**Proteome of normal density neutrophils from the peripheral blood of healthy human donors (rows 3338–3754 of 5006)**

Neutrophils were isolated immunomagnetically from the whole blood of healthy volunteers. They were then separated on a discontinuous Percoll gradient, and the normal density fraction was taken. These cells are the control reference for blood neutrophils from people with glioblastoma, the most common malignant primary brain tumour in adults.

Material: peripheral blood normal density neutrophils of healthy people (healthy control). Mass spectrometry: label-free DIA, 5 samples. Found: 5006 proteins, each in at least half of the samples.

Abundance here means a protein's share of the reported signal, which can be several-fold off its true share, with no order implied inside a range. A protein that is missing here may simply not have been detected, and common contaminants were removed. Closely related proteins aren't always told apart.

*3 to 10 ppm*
AAGAB; AASDHPPT; ABCD3; ABCF3; ACADSB; ACOT7; ACSF3; ACYP2; AHNAK; AIG1; ALG1; ALG10; ANK1; ANKRD13D; APCS; APPL2; ARFGAP1; ARGLU1; ARHGEF19; ARIH2; ARL2; ARPP19; ASPH; ATL2; ATP2B1.
ATP5F1E/ATP5F1EP2; ATP6V0A2; ATP6V1F; ATP8B3; ATRN; ATRX; ATXN3; BAG5; BCAP29; BCCIP; BCS1L; BIN3; BIRC2; BLOC1S5; BLTP2; BLTP3B; BRAP; C1GALT1; C1orf162; CAMK1; CAMK1D; CCDC25; CCDC6; CCDC88A; CCDC9.
CCM2; CD2BP2; CD38; CDK19; CENPB; CEP350; CETN2; CHAMP1; CHD1L; CHD2; CHPT1; CIAPIN1; CMTR1; CNOT9; COMMD10; COMMD4; COMMD5; COMMD7; COMMD8; COX7A2L; CSGALNACT1; CST3; CSTF2T; CUTA; CYP20A1.
CYTH2; DCAF11; DCAF8; DDB2; DDX21; DERL2; DGLUCY; DGUOK; DHODH; DHRS4; DHX29; DICER1; DNAJC17; DTD1; DUSP3; DYNC1LI2; EEPD1; EIF2B4; EIF4E3; ELP3; EMD; EMSY; ENO2; ENY2; EP300.
EPDR1; ERG28; ERGIC3; EVL; F13A1; FAM120B; FBXL20; FBXO38; FBXO45; FBXO7; FBXW11; FHIT; FIS1; FLCN; FNTB; FRY; G3BP2; GABARAP; GATAD2A; GC; GCDH; GDE1; GEMIN5; GID8; GIT1.
GLE1; GLMN; GNL1; GOLGA4; GPX3; GRPEL1; GTF2F2; GTF3C2; HARS2; HAT1; HDAC4; HERC3; HLA-H; HSH2D; HSP90AB2P; HSPA14; HYPK; IFIT5; IFNGR1; IFT27; IGF2BP2; IGHG2; IL2RG; INTS13; INTS14.
INTS2; INTS4; INTS7; IPO4; IRF2; ISG15; ITPR1; JAGN1; KAT6A; KAT8; KIAA0040; KIAA1755; KIAA2013; KIN; KLHL36; KPNA1; KXD1; LAPTM5; LARP7; LAS1L; LAT2; LGALS9; LHPP; LMAN2L; LRPAP1.
LRSAM1; LSM1; MAD2L1; MAP2K7; MAP4; MAP4K1; MAPKAP1; MAU2; MAZ; MBD1; MDP1; MED12; MED23; MFN2; MFSD1; MICALL1; MICOS13; MIS12; MITF; MMS19; MORF4L1; MT-ND5; MXD1; MYH10; MZB1.
NAA25; NAA50; NAGLU; NASP; NCBP3; NCOA7; NDEL1; NDUFA5; NDUFA6; NDUFA7; NDUFB3; NDUFB7; NDUFC2; NDUFS4; NDUFS6; NDUFS7; NEB; NELFB; NELFE; NEMF; NFATC3; NFX1; NME3; NR2C2; NSL1.
NSUN5; NT5C; NT5DC3; NTAN1; NUBP2; NUDCD2; NUDT1; NUDT16L1; OAS2; OCIAD1; OCRL; OTUD6B; OVCA2; PACS2; PANK2; PAXBP1; PDCD5; PDE12; PDLIM2; PDP1; PFDN4; PGK2; PHF1; PHF2; PHF8.
PHIP; PIEZO1; PIK3R5; PLG; PLGRKT; PMVK; PNPLA6; POLDIP3; POLR2G; PPBP; PPCDC; PPOX; PPP1R12B; PPP1R14B; PPP2R5B; PQBP1; PRAF2; PRKRA; PRRC1; PRRC2A; PRRC2C; PSPH; PTAFR; Uncharacterized protein FLJ45252 (Q6ZSR9); RAB28.
RAB9A; RABGAP1; RABL3; RAPGEF1; RBM26; RBM27; RCOR1; RCOR3; REEP4; RETREG2; RETREG3; RFC2; RFC3; RFFL; RGL2; RICTOR; RILPL1; RILPL2; RIT1; RNASEH2B; RNF114; RNF123; RNF14; RNF167; RPL29.
RPL36A; RPL39/RPL39P5; RPLP2; SAP130; SBNO1; SCAMP3; SCLY; SEC14L1; SEC23B; SELENOH; SETD3; SF3B6; SHKBP1; SIGLEC7; SLA; SLC25A13; SLC25A44; SLC2A5; SLC38A10; SLC3A2; SLC49A4; SLC66A3; SLC67A1; SLC8B1; SLC9A1.
SMAP; SMAP1; SMARCA4; SMC6; SMNDC1; SNRNP27; SOAT1; SOWAHD; SP3; SSH2; SSU72; STAB2; STK11IP; STK39; SUGP1; SULF2; SULT1A3/SULT1A4; SUMO2; SYTL3; TACC1; TAF5; TBC1D10A; TCEAL3; TCOF1; TDP1.
TESC; TEX10; TFIP11; TGFBR1; THEM6; THOC1; THOC3; THTPA; TIMM13; TIMM44; TLCD4; TM7SF3; TMBIM6; TMEM106B; TMEM11; TMEM14C; TNFRSF10C; TNFSF10; TOMM40; TP53RK; TRAFD1; TRAPPC14; TRIM26; TRIP13; TSC1.
TSC22D4; TTC7B; TUBGCP4; TXNL4A; UBE2A; UBE2F; UBE2J1; UBE2L6; UBE2Q1; UBFD1; UBXN4; UIMC1; UQCRH; USP19; USP32; VAPB; VIRMA; VMA12; VPS37A; VPS37C; VPS50; VPS54; VRK3; WDR13; WDR33.
WDR70; WLS; YOD1; YPEL5; YY1; ZBED1; ZBTB8OS; ZC3H4; ZC3HC1; ZDHHC20; ZFAND1; ZFPL1; ZFYVE1; ZNF22; ZNF384; ZNF865; ZYG11B.